Felis catus Dipeptidyl peptidase 1 (CTSC)

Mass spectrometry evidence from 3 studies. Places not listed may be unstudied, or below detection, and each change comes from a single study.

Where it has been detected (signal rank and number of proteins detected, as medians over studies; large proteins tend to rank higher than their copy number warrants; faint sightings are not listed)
• oocytes | no. 310 of 3200 (1 study)
• blood serum | no. 320 of 1600 (1 study)
• renal cortex | no. 1400 of 2600 (1 study)
• renal medulla | no. 1500 of 2400 (1 study)